rplP, Large ribosomal subunit protein uL16, Escherichia coli

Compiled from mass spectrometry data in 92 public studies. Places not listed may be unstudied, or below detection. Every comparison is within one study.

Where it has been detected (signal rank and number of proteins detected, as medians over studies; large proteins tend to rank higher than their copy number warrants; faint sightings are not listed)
  cultured cells (Escherichia coli with Escherichia virus T7) | rank 67 of 2700 (1 study)
  cultured cells (Escherichia coli with Escherichia phage hildybeyeler) | rank 90 of 2400 (1 study)
  cultured cells (Escherichia coli with Eggerthella lenta) | rank 84 of 1300 (1 study)
  cultured cells (Escherichia coli with Piromyces finnis) | rank 140 of 1600 (1 study)
  cultured cells | rank 150 of 1600 (72 studies, middle half 93 to 230)
  biofilm | rank 410 of 2100 (2 studies, 300 to 510)
  adhered cells | rank 370 of 1000 (1 study)
  bdelloplasts (Escherichia coli with Bdellovibrio bacteriovorus) | rank 430 of 670 (1 study)
  SNU-C5 cells (Homo sapiens with Escherichia coli) | rank 4300 of 9100 (1 study)

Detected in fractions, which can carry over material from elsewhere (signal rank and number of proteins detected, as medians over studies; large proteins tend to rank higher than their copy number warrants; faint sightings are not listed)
  cultured cells, 50S ribosomal subunits | rank 2 of 560 (1 study)
  cultured cells, 50S ribosomal particles | rank 18 of 860 (1 study)
  cultured cells, ribosomes | rank 15 of 460 (2 studies, 5 to 25)
  cultured cells, soluble high molecular weight fraction | rank 40 of 1800 (1 study)
  cultured cells, extracellular vesicles | rank 33 of 660 (2 studies, 6 to 60)
  cultured cells, soluble fraction | rank 91 of 2100 (1 study)
  cultured cells, insoluble fraction | rank 120 of 1500 (4 studies, 30 to 210)
  cultured cells, 40S particles | rank 110 of 1000 (1 study)
  cultured cells, membrane vesicles, gradient fraction 2 | rank 93 of 760 (1 study)
  cultured cells, protein aggregates | rank 190 of 2400 (1 study)
  colony biofilm, outer membrane and extracellular matrix | rank 110 of 610 (1 study)
  cultured cells, membrane vesicles, gradient fraction 10 | rank 180 of 1100 (1 study)
  cultured cells, membrane vesicles, gradient fraction 11 | rank 260 of 1900 (1 study)
  cultured cells, membrane vesicles | rank 240 of 1500 (1 study)
  cultured cells, membranes | rank 260 of 1600 (2 studies, 180 to 340)
  cultured cells, membrane vesicles, gradient fraction 8 | rank 320 of 2000 (1 study)
  cultured cells, OOPS interphase | rank 240 of 1100 (1 study)
  cultured cells, membrane vesicles, gradient fraction 7 | rank 330 of 2000 (1 study)
  cultured cells, inclusion bodies | rank 260 of 1100 (1 study)
  cultured cells, membrane vesicles, gradient fraction 3 | rank 330 of 1600 (1 study)
  cultured cells, membrane vesicles, gradient fraction 6 | rank 360 of 2000 (1 study)
  cultured cells, membrane vesicles, gradient fraction 5 | rank 420 of 2000 (1 study)
  cultured cells, membrane vesicles, gradient fraction 4 | rank 470 of 2000 (1 study)

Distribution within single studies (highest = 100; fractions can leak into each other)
  fractions of cultured cells: membrane vesicles, gradient fraction 2 100, membrane vesicles, gradient fraction 11 55, membrane vesicles, gradient fraction 10 55, membrane vesicles 53, down to membrane vesicles, gradient fraction 4 37

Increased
  soft HA gel (44 Pa) vs stiffer HA gel (2 kPa), in Escherichia coli K-12 cells adhered for 3 h to hyaluronic acid hydrogels: 4.5× (n=3)
  90 min outgrowth vs stationary phase (0 min), in Escherichia coli K-12 cells growing in LB: 3.6× (n=2)
  0.95 mM glyphosate added at 4 h (acute) vs vehicle control, in Escherichia coli K-12 MG1655 cultures in minimal medium: 2.3× (n=3)
  corramycin (0.125x MIC) vs DMSO, in Escherichia coli ATCC 25922 cells grown in LB to early stationary phase: 1.6× (n=4)
  glucose plus casamino acids vs glucose only, argR deletion, in Escherichia coli BW25113 cells grown in M9 minimal medium: 1.5× (n=3)
  glucose plus casamino acids vs glucose only, strain LY177, in Escherichia coli cells grown in M9 minimal medium: 1.7× (n=3)
  lyophilized vs flash-frozen cell pellets before bead-beating, in cultured Escherichia coli K-12 MG1655 cells grown in LB broth: 9× (n=5)
  EPEC-0 infection (2 h) vs uninfected, in human SNU-C5 colorectal cancer cells: 8.2× (n=2)
  EPEC-1 infection (2 h) vs uninfected, in human SNU-C5 colorectal cancer cells: 42× (n=2)
  EPEC-2 infection (2 h) vs uninfected, in human SNU-C5 colorectal cancer cells: 34× (n=2)
  EPEC-1 TirAA infection (2 h) vs uninfected, in human SNU-C5 colorectal cancer cells: 52× (n=2)

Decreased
  periplasmic hGH production (DsbA signal peptide) vs empty vector, in Escherichia coli W3110 Δrha cells carrying a rhamnose-inducible expression vector, grown in LB: 2× (n=3)
  periplasmic hGH production (OmpA signal peptide) vs empty vector, in Escherichia coli W3110 Δrha cells carrying a rhamnose-inducible expression vector, grown in LB: 1.9× (n=3)
  40S particles vs 50S particles, both in rneΔMTS strain, in 40S particles from sucrose gradients of Escherichia coli K-12 cells vs 50S ribosomal particles from sucrose gradients of Escherichia coli K-12 cells: 25× (n=4)
  K4M* strain vs K4e parental strain, in engineered formatotrophic Escherichia coli K4 strains: 1.6× (n=3)
  evolved K4Me2 vs K4e parental strain, in engineered formatotrophic Escherichia coli K4 strains: 1.5× (n=3)
  strain LY177 vs strain BW25113, both in glucose, in Escherichia coli cells grown in M9 minimal medium: 2.2× (n=3)

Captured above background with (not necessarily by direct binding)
  RpoB-SPA pull-down vs untagged K12 mock pull-down, in anti-FLAG pull-downs from Escherichia coli K12 lysate with TEV elution: 2.8× (n=3, technical repeats)
  DXPS-ABP 1 adduct pull-down vs biotin control, in pull-downs from Escherichia coli MG1655 lysate with immobilized DXPS-ABP 1 adducts: 2.3× (n=3, technical repeats)

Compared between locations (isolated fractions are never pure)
  outer membrane vesicles vs parent whole bacteria, in Escherichia coli cultured cells: 9.4× higher (n=3)